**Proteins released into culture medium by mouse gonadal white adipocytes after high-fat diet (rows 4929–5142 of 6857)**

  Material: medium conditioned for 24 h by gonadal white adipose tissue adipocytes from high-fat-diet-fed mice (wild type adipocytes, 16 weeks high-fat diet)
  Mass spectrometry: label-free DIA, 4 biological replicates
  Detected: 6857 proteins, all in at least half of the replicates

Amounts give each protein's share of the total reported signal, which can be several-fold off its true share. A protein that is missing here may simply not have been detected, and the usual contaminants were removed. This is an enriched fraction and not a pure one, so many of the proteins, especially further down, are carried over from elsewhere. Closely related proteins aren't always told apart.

| gene name | accession | abundance (ppm) | seen in | usual location |
| --- | --- | --- | --- | --- |
| Ggact | Q923B0 | 7.9 | 4/4 |  |
| Hint3 | Q9CPS6 | 7.9 | 4/4 | cytoplasm and nucleus |
| Ubxn7 | Q6P5G6 | 7.9 | 4/4 | nucleus |
| Bod1l | E9Q6J5 | 7.9 | 4/4 | chromosome |
| Zfp36l3 | Q5ISE2 | 7.9 | 3/4 | cytoplasm and membrane |
| Pyhin1 | Q8BV49 | 7.9 | 4/4 | nucleus |
| Scamp1 | Q8K021 | 7.9 | 4/4 | Golgi and recycling endosome membrane |
| Aqr | Q8CFQ3 | 7.9 | 4/4 | nucleus and nucleoplasm |
| Adck1 | Q9D0L4 | 7.9 | 4/4 | mitochondrion |
| Agpat5 | Q9D1E8 | 7.9 | 3/4 | endoplasmic reticulum and nucleus |
| Rasa2 | P58069 | 7.9 | 4/4 | cell membrane |
| Otud5 | Q3U2S4 | 7.9 | 4/4 | nucleus |
| Fam98c | E9PYD1 | 7.9 | 4/4 |  |
| Bcl2l1 | Q64373 | 7.9 | 4/4 | mitochondrion and nucleus |
| Jam2 | Q9JI59 | 7.8 | 4/4 | cell membrane and cell junction |
| Parpbp | Q6IRT3 | 7.8 | 4/4 | cytoplasm and nucleus |
| Map2k4 | P47809 | 7.8 | 4/4 | cytoplasm and nucleus |
| Lrch3 | Q8BVU0 | 7.8 | 4/4 | cytoplasm |
| Rab7b | Q8VEA8 | 7.8 | 4/4 | late endosome and lysosome |
| Wwox | Q91WL8 | 7.8 | 4/4 | cytoplasm and nucleus |
| Cpn2 | Q9DBB9 | 7.8 | 4/4 | secreted |
| Bcap29 | Q61334 | 7.8 | 4/4 | endoplasmic reticulum |
| Ecsit | Q9QZH6 | 7.8 | 4/4 | cytoplasm and nucleus |
| Selenoo | Q9DBC0 | 7.8 | 4/4 | mitochondrion |
| Zbp1 | Q9QY24 | 7.8 | 4/4 | cytoplasm and nucleus |
| Kng2 | Q6S9I0 | 7.8 | 4/4 |  |
| Yy1 | Q00899 | 7.8 | 4/4 | nucleus and cytoplasm |
| Relch | Q148V7 | 7.8 | 4/4 | recycling endosome and Golgi |
| Srpk1 | O70551 | 7.8 | 4/4 | cytoplasm and nucleus |
| Ubap2 | Q91VX2 | 7.8 | 4/4 | nucleus and chromosome |
| Rpa3 | Q9CQ71 | 7.7 | 4/4 | nucleus |
| Kif16b | B1AVY7 | 7.7 | 3/4 | cytoplasm and cytoskeleton |
| Tmem234 | Q8R1E7 | 7.7 | 4/4 | membrane |
| Pold3 | Q9EQ28 | 7.7 | 4/4 | cytoplasm and nucleus |
| Ppig | A2AR02 | 7.7 | 4/4 | nucleus |
| Smim7 | Q5RKS2 | 7.7 | 4/4 | membrane |
| Arhgef10l | A2AWP8 | 7.7 | 4/4 | cytoplasm |
| Plekha2 | Q9ERS5 | 7.7 | 4/4 | cytoplasm and cell membrane |
| Gpr89 | Q8BS95 | 7.7 | 4/4 | Golgi |
| Mt-Cyb | P00158 | 7.7 | 4/4 | mitochondrion |
| Dock6 | Q8VDR9 | 7.7 | 4/4 | cytoplasm and perinuclear region |
| Mrps18b | Q99N84 | 7.7 | 3/4 | mitochondrion |
| Dok3 | Q9QZK7 | 7.7 | 4/4 | cytoplasm and cell membrane |
| Tsc22d4 | Q9EQN3 | 7.6 | 4/4 | nucleus and cytoplasm |
| Slc11a2 | P49282 | 7.6 | 4/4 | Golgi and early endosome membrane |
| B4galnt1 | Q09200 | 7.6 | 4/4 | Golgi |
| Sgf29 | Q9DA08 | 7.6 | 4/4 | nucleus |
| Cyth1 | Q9QX11 | 7.6 | 4/4 | cell membrane and cytoplasm |
| Slc4a1ap | E9PX68 | 7.6 | 4/4 |  |
| Cdo1 | P60334 | 7.6 | 4/4 |  |
| Dab2ip | Q3UHC7 | 7.6 | 4/4 | cytoplasm and cell membrane |
| Ccdc106 | Q3ULM0 | 7.6 | 4/4 | nucleus |
| Dhps | Q3TXU5 | 7.6 | 4/4 |  |
| Grk2 | Q99MK8 | 7.6 | 4/4 | cytoplasm and cell membrane |
| Mindy3 | Q9CV28 | 7.6 | 4/4 | nucleus |
| Rbms3 | Q8BWL5 | 7.6 | 3/4 | cytoplasm |
| Klhdc4 | Q921I2 | 7.6 | 4/4 |  |
| Ifi207 | D3Z2E7 | 7.6 | 4/4 |  |
| Rtf2 | Q99K95 | 7.6 | 4/4 | chromosome |
| Dicer1 | Q8R418 | 7.6 | 4/4 | cytoplasm |
| Bag2 | Q91YN9 | 7.6 | 4/4 |  |
| Rpp40 | Q8R1F9 | 7.6 | 4/4 | nucleus and nucleolus |
| Tacc2 | Q9JJG0 | 7.6 | 4/4 | cytoplasm and nucleus |
| Cyp2g1 | Q9WV19 | 7.6 | 4/4 |  |
| Dis3 | Q9CSH3 | 7.6 | 4/4 | cytoplasm and nucleus |
| H2-T23 | P06339 | 7.5 | 4/4 | membrane |
| Enpp1 | P06802 | 7.5 | 4/4 | cell membrane and basolateral cell membrane |
| Insr | P15208 | 7.5 | 4/4 | cell membrane and recycling endosome membrane |
| Stambpl1 | Q76N33 | 7.5 | 4/4 |  |
| Lsm10 | Q8QZX5 | 7.5 | 4/4 | nucleus |
| Ophn1 | Q99J31 | 7.5 | 4/4 | postsynapse and presynapse |
| Dip2b | Q3UH60 | 7.5 | 4/4 | cell projection and dendrite |
| Tprg1l | Q9DBS2 | 7.5 | 4/4 | cytoplasmic vesicle and secretory vesicle |
| Ptprs | B0V2N1 | 7.5 | 4/4 | cell membrane and cell projection |
| Nxf1 | Q99JX7 | 7.5 | 4/4 | nucleus and nucleoplasm |
| B3gat3 | P58158 | 7.5 | 4/4 | Golgi |
| Gask1b | Q3UPI1 | 7.5 | 4/4 | Golgi |
| Spaca7b | A0A087WP52 | 7.4 | 4/4 |  |
| Klk1b8 | P07628 | 7.4 | 3/4 |  |
| Gcat | O88986 | 7.4 | 3/4 | mitochondrion and nucleus |
| Kalrn | A2CG49 | 7.4 | 4/4 | cytoplasm and cytoskeleton |
| Vps8 | Q0P5W1 | 7.4 | 4/4 |  |
| Ntpcr | Q9CQA9 | 7.4 | 4/4 |  |
| Znf22 | Q9ERU3 | 7.4 | 4/4 | nucleus |
| Ccdc121rt1 | E9Q6D3 | 7.4 | 4/4 |  |
| Aup1 | P70295 | 7.4 | 4/4 | endoplasmic reticulum and lipid droplet |
| Upp1 | P52624 | 7.4 | 4/4 |  |
| Slc31a1 | Q8K211 | 7.4 | 4/4 | cell membrane and early endosome membrane |
| Cc2d1a | Q8K1A6 | 7.4 | 4/4 | cytoplasm and nucleus |
| Heg1 | E9Q7X6 | 7.4 | 4/4 | cell membrane and cell junction |
| Dolpp1 | Q9JMF7 | 7.4 | 4/4 | endoplasmic reticulum |
| Znfx1 | Q8R151 | 7.4 | 4/4 | mitochondrion and cytoplasm |
| Atg2b | Q80XK6 | 7.4 | 4/4 | preautophagosomal structure membrane and lipid droplet |
| Ppp1r10 | Q80W00 | 7.3 | 4/4 | nucleus and chromosome |
| Rgl2 | Q61193 | 7.3 | 4/4 |  |
| Stx16 | Q8BVI5 | 7.3 | 4/4 | Golgi |
| Vps33b | P59016 | 7.3 | 4/4 | late endosome membrane and lysosome |
| Prpf6 | Q91YR7 | 7.3 | 4/4 | nucleus and nucleoplasm |
| Carm1 | Q9WVG6 | 7.3 | 4/4 | nucleus and cytoplasm |
| Fam20b | Q8VCS3 | 7.3 | 4/4 | Golgi |
| Hat1 | Q8BY71 | 7.3 | 4/4 | nucleus and mitochondrion |
| Tbce | Q8CIV8 | 7.3 | 4/4 | cytoplasm and cytoskeleton |
| Jmjd7 | P0C872 | 7.3 | 4/4 | nucleus and cytoplasm |
| Mical2 | Q8BML1 | 7.3 | 4/4 | cytoplasm and nucleus |
| Nckipsd | Q9ESJ4 | 7.3 | 4/4 | nucleus |
| Oxnad1 | Q8VE38 | 7.3 | 4/4 |  |
| Thumpd3 | P97770 | 7.3 | 4/4 | cytoplasm |
| Atp9b | P98195 | 7.3 | 4/4 | Golgi |
| Hs2st1 | Q8R3H7 | 7.3 | 4/4 | Golgi |
| Neurod6 | P48986 | 7.3 | 4/4 | nucleus |
| Tia1 | P52912 | 7.3 | 4/4 | nucleus and cytoplasm |
| Aftph | Q80WT5 | 7.3 | 4/4 | cytoplasm and perinuclear region |
| Secisbp2 | Q3U1C4 | 7.3 | 4/4 | cytoplasm and nucleus |
| Dbr1 | Q923B1 | 7.3 | 4/4 | nucleus |
| Mustn1 | Q99JI1 | 7.3 | 4/4 | nucleus and cytoplasm |
| Wdr45 | Q91VM3 | 7.3 | 4/4 | preautophagosomal structure and cytoplasm |
| Trim21 | Q62191 | 7.3 | 4/4 | cytoplasm and cytoplasmic vesicle |
| Cenpa | O35216 | 7.3 | 4/4 | nucleus and chromosome |
| Smn1 | P97801 | 7.3 | 3/4 | nucleus and gem |
| Drg1 | P32233 | 7.3 | 4/4 | nucleus and cytoplasm |
| Nipbl | Q6KCD5 | 7.2 | 4/4 | nucleus and chromosome |
| Gins1 | Q9CZ15 | 7.2 | 3/4 | nucleus and chromosome |
| Timm29 | Q8BGX2 | 7.2 | 4/4 | mitochondrion |
| Dhcr24 | Q8VCH6 | 7.2 | 4/4 | endoplasmic reticulum and Golgi |
| Ago3 | Q8CJF9 | 7.2 | 4/4 | cytoplasm and p-body |
| Spast | Q9QYY8 | 7.2 | 4/4 | membrane and endoplasmic reticulum |
| Slc4a7 | Q8BTY2 | 7.2 | 4/4 | basolateral cell membrane and apical cell membrane |
| Luc7l | Q9CYI4 | 7.2 | 4/4 |  |
| Rbm34 | Q8C5L7 | 7.2 | 4/4 | nucleus and nucleolus |
| Nfkbia | Q9Z1E3 | 7.2 | 4/4 | cytoplasm and nucleus |
| Ube2f | Q9CY34 | 7.2 | 4/4 |  |
| Med30 | Q9CQI9 | 7.2 | 4/4 | nucleus |
| Stard3 | Q61542 | 7.2 | 4/4 | late endosome membrane |
| Morc3 | F7BJB9 | 7.2 | 4/4 | nucleus and nucleoplasm |
| Pacs1 | Q8K212 | 7.2 | 4/4 | Golgi |
| Cmklr1 | P97468 | 7.2 | 3/4 | cell membrane |
| Naa12 | Q9CQX6 | 7.2 | 4/4 |  |
| Ciao3 | Q7TMW6 | 7.2 | 4/4 |  |
| Slc30a1 | Q60738 | 7.2 | 4/4 | cell membrane and basolateral cell membrane |
| Nrf1 | Q9WU00 | 7.2 | 4/4 | nucleus |
| B4galt7 | Q8R087 | 7.1 | 4/4 | Golgi |
| Tubg1 | P83887 | 7.1 | 4/4 | cytoplasm and cytoskeleton |
| Knl1 | Q66JQ7 | 7.1 | 4/4 | nucleus and chromosome |
| Rab11fip1 | Q9D620 | 7.1 | 4/4 | recycling endosome and cytoplasmic vesicle |
| Uvrag | Q8K245 | 7.1 | 4/4 | late endosome and lysosome |
| Mtfr1l | Q9CWE0 | 7.1 | 4/4 | mitochondrion |
| Focad | A2AKG8 | 7.1 | 4/4 | cell junction and focal adhesion |
| Atp7a | Q64430 | 7.1 | 4/4 | Golgi and cell membrane |
| Pds5a | Q6A026 | 7.1 | 4/4 | nucleus |
| Csf2 | P01587 | 7.1 | 3/4 | secreted |
| Pabpn1 | Q8CCS6 | 7.1 | 4/4 | cytoplasm and nucleus |
| Ap4m1 | Q9JKC7 | 7.1 | 4/4 | Golgi and early endosome |
| Sting1 | Q3TBT3 | 7.1 | 4/4 | endoplasmic reticulum and cytoplasm |
| Prrc2b | Q7TPM1 | 7.1 | 4/4 |  |
| Eya3 | P97480 | 7.1 | 4/4 | cytoplasm and nucleus |
| Ppox | P51175 | 7.1 | 4/4 | mitochondrion |
| Cyct | P00015 | 7.1 | 4/4 | mitochondrion |
| Susd2 | Q9DBX3 | 7.1 | 4/4 | cell membrane |
| Csl | Q80X68 | 7.1 | 4/4 |  |
| Ptges3l | Q9D9A7 | 7.1 | 4/4 |  |
| Slc25a51 | Q5HZI9 | 7.1 | 4/4 | mitochondrion |
| Ttyh2 | Q3TH73 | 7 | 4/4 | cell membrane |
| Nelfa | Q8BG30 | 7 | 4/4 | nucleus |
| Nat2 | P50295 | 7 | 4/4 | cytoplasm |
| Gtsf2 | Q80Y74 | 7 | 4/4 |  |
| Ccdc50 | Q810U5 | 7 | 4/4 | cytoplasm |
| Smim23 | Q9DAL0 | 7 | 3/4 | membrane |
| Xpo5 | Q924C1 | 7 | 4/4 | nucleus and cytoplasm |
| Erg | P81270 | 7 | 4/4 | nucleus and cytoplasm |
| P18528 | P18528 | 7 | 4/4 |  |
| Wwp1 | Q8BZZ3 | 7 | 4/4 | cytoplasm and cell membrane |
| Eaf1 | Q9D4C5 | 7 | 4/4 | nucleus and cajal body |
| Chd1 | P40201 | 7 | 4/4 | nucleus and cytoplasm |
| Eif4g3 | A0A0N4SVL0 | 7 | 4/4 |  |
| Acot1 | O55137 | 7 | 4/4 | cytoplasm and cytosol |
| Rhbdf1 | Q6PIX5 | 7 | 4/4 | endoplasmic reticulum and Golgi |
| Aldh1b1 | Q9CZS1 | 7 | 4/4 | mitochondrion |
| Nup210 | Q9QY81 | 7 | 4/4 | nucleus and nuclear pore complex |
| Mttp | O08601 | 7 | 4/4 | endoplasmic reticulum and Golgi |
| Aacs | Q9D2R0 | 7 | 4/4 | cytoplasm and cytosol |
| Irak4 | Q8R4K2 | 7 | 4/4 | cytoplasm |
| Tnrc6b | Q8BKI2 | 7 | 4/4 | cytoplasm and p-body |
| Notch1 | Q01705 | 7 | 4/4 | cell membrane and late endosome membrane |
| St3gal1 | P54751 | 7 | 4/4 | Golgi and secreted |
| Atp2c1 | Q80XR2 | 7 | 4/4 | Golgi |
| Slc38a7 | Q8BWH0 | 7 | 4/4 | lysosome and cell projection |
| Mocs1 | Q5RKZ7 | 7 | 4/4 |  |
| Arih2 | Q9Z1K6 | 6.9 | 4/4 | nucleus and cytoplasm |
| Scaf11 | A0A2I3BQU5 | 6.9 | 4/4 |  |
| Tmem175 | Q9CXY1 | 6.9 | 4/4 | endosome membrane and lysosome |
| Pikfyve | Q9Z1T6 | 6.9 | 4/4 | endosome membrane and early endosome membrane |
| Cradd | O88843 | 6.9 | 4/4 | cytoplasm and nucleus |
| Cog8 | Q9JJA2 | 6.9 | 4/4 | Golgi |
| Clec4a3 | Q8JZX6 | 6.9 | 4/4 |  |
| Hscb | Q8K3A0 | 6.9 | 4/4 | cytoplasm and mitochondrion |
| Crygn | Q8VHL5 | 6.9 | 3/4 |  |
| Nbr1 | P97432 | 6.9 | 4/4 | cytoplasm and cytoplasmic vesicle |
| Atf7ip | Q7TT18 | 6.9 | 4/4 | nucleus |
| Tnfrsf1a | P25118 | 6.9 | 4/4 | cell membrane and Golgi |
| Slc35b2 | Q91ZN5 | 6.9 | 4/4 | Golgi |
| Ppil4 | Q9CXG3 | 6.9 | 4/4 | nucleus |
| Phax | Q9JJT9 | 6.9 | 4/4 | nucleus and nucleoplasm |
| Aldob | Q91Y97 | 6.9 | 4/4 | cytoplasm and cytosol |
| Snx24 | Q9CRB0 | 6.9 | 4/4 | cytoplasmic vesicle membrane |
| Virma | A2AIV2 | 6.9 | 4/4 | nucleus and nucleoplasm |
| Uri1 | Q3TLD5 | 6.9 | 4/4 | nucleus and cytoplasm |
| Sgk3 | Q9ERE3 | 6.8 | 4/4 | cytoplasmic vesicle and early endosome |
| Orm2 | P07361 | 6.8 | 4/4 | secreted |
| Endog | O08600 | 6.8 | 4/4 | mitochondrion |
| Sult1b1 | Q9QWG7 | 6.8 | 4/4 | cytoplasm |
| Trpm7 | Q923J1 | 6.8 | 4/4 | cell membrane and cytoplasmic vesicle membrane |
| Adap2 | Q8R2V5 | 6.8 | 4/4 | cytoplasm and cell membrane |
| Ntaq1 | Q80WB5 | 6.8 | 4/4 | cytoplasm and cytosol |
| Mcat | Q8R3F5 | 6.8 | 4/4 | mitochondrion |